Title: PA14_31660, Putative acetyltransferase in Pseudomonas aeruginosa

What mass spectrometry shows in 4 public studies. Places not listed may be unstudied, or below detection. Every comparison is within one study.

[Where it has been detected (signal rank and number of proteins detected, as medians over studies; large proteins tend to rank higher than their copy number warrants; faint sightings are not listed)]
* cultured cells — rank 1500 of 2800 (3 studies, 1200 to 1700)

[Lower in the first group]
* nutrient-replete growth vs 48 h nitrogen starvation — Pseudomonas aeruginosa UCBPP-PA14 cells in MOPS minimal medium — 12-fold (n=4)
* 3 h vs 1 h of growth — Pseudomonas aeruginosa PA14 liquid cultures — 1.8-fold (n=4)